== Zea mays B6T7J7 – Serine hydroxymethyltransferase ==

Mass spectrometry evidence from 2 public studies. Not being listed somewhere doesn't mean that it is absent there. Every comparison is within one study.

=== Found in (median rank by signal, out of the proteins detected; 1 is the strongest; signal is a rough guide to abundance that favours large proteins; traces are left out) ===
- root; #1100 of 5200 (1 study)
- callus; #760 of 1400 (1 study)
- embryo; #1000 of 1700 (1 study)

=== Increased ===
- callus induced from immature embryo (one month) vs immature embryo [callus induced in culture from immature zygotic embryos of maize Tuxpeño VS-535 vs immature zygotic embryos of maize Tuxpeño VS-535]: 1.7x (n=3)
- live vs autoclaved Andropogon inoculum, both under drought [roots of greenhouse-grown maize plants inoculated with Andropogon virginicus soil rhizobiota]: 1.8x (n=3)

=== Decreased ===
- drought (40% field capacity) vs ambient moisture (80% field capacity), both with autoclaved inoculum [roots of greenhouse-grown maize plants inoculated with Andropogon virginicus soil rhizobiota]: 1.7x (n=3)